== col-143, COLlagen in Caenorhabditis elegans [O17038] ==

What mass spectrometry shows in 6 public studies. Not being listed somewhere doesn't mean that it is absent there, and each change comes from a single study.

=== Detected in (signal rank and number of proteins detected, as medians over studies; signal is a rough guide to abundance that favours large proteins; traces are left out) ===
whole body — no. 1200 of 5100 (3 studies, 220 to 2200)
young adult — no. 2800 of 5400 (1 study)
whole organism — no. 3100 of 4500 (1 study)

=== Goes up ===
insoluble protein aggregates from Caenorhabditis elegans; day 6 vs day 0, wild type: 2.2× (n=3)
whole adult C. elegans worms; day 15 vs day 1 of adulthood, wild type: 2.1× (n=4)